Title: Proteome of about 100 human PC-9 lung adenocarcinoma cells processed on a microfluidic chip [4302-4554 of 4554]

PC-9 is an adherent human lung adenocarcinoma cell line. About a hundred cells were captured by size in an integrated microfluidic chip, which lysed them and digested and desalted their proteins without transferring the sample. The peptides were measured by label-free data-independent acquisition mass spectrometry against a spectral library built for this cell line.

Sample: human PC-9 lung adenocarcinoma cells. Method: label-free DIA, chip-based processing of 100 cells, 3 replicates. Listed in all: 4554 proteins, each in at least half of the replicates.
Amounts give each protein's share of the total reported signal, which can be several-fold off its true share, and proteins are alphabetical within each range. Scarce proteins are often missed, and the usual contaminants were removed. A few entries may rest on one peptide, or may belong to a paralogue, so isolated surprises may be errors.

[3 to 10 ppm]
A2ML1
ABCB10
ACOT4
ACTR10
ACTR6
AKAP10
AKT1
AKT3
ANAPC10
ANKRD13A
ANKRD27
AP2A2
ARHGAP12
ARHGEF10
ARMC5
ARMH3
ASF1A
ASL
ATL2
B4GALT7
BAZ1A
BDH1
BDH2
BIRC3/BIRC2
BLOC1S1
BORCS7
BRD1
BRD3
BRD8
BTAF1
C6orf132
CACTIN
CAMKK1
CAMSAP1
CAMSAP3
CBS
CCDC12
CCNDBP1
CDR2
CEP85
CHCHD6
CITED4
CLN3
CLPTM1
CLSPN
COG1
COMMD1
COMMD8
COPS3
COQ5
CPT1A
CTDSPL2
CYB5R4
DAAM1
DAB2IP
DDR1
DHFR
DHX33
DNAAF2
DNAJC1
DOCK5
DSN1
DUS1L
EGLN1
EIF2D
ELMO3
EML3
EXPH5
FAM111A
FAM177A1
FBP2
FEM1C/FEM1A
FTL
FZD6
GABPA
GALNS
GCC2
GLIPR2
GOLGA1
GOLGA5
GON7
GOSR2
GPAT4
GPN1
GRN
GTF2H1
HDAC3
HDDC2
HDDC3
HERC2
HIKESHI
HMGN1
HOMER3
HPS5
IFRD1
INTS4
INTS9
IPO13
ISCA1
KCNN4
KCTD5
KDM3B
KIF15
KIF3A
KIFAP3
KTI12
LIMD1
LSM1
MADD
MAN1A2
MAPK9
MCM3AP
ME3
MEAK7
MED10
MED12L
MEN1
METAP1D
METTL2B
MMGT1
MORF4L1
MPHOSPH10
MRPS12
MRPS6
MTMR14
MUC4
MYCBP2
NDUFAB1
NDUFAF5
NDUFB11
NFXL1
NMRK1
NSD2
OARD1
OSTC
PDCD2
PEF1
PEX14
PHF10
PLCG1
PLEKHA1
PLPP2
PMS2P11
PPP4R3A
PRPF18
PRPF39
PRUNE1
PSMB9
PTPN9
QSOX1
RAD51AP1
RBM22
REL
RELB
REPS2
REXO4
RIPOR1
RNF214
RPAP1
RPL36AL
RPRD1A
RPS6KB1
RRAGB/RRAGA
RRM2B
RTN4IP1
SAMHD1
SDCBP2
SH3BGRL2
SHC1
SIGIRR
SIRT3
SKA3
SLC18B1
SLC25A19
SLC29A1
SLC35E1
SLC41A3
SLC4A7
SLIT1
SMC6
SMURF2
SMYD3
SNX29P2/SNX29
SNX33
SOAT1
SPAG5
SPATS2
SPG7
SPPL2A
SPTBN2
SSR3
STAP2
STAT2
SYNJ2
SYNRG
TBC1D1
TDRKH
TELO2
THNSL1
TMEM179B
TMEM238
TMEM38B
TNPO2
TNS4
TRIM32
TRIM38
TRIT1
TRMT61A
TSEN2
TTK
UQCR11
VPS16
VPS28
VPS41
WDR45B
YRDC
ZC3H13
ZC3H4
ZNF768
ZNF787

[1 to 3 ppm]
ASAP1
CASKIN2
CDKN2AIP
CHAC2
CSNK1G2/CSNK1G1/CSNK1G3
DCAF8L2
ELP5
FLAD1
GSE1
GUK1
HEATR5B
LDLRAP1
MED12
MED23
MGA
MYO5B
NCOA4
NF2
PARP14
PEX11B
PINX1
PRSS21
PTCD1
RNF114
TCEAL3
TCEAL4
TMEM9
TPRKB
TRIM65
TXNIP

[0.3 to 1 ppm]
MRPL33
PIK3CA
TUBGCP6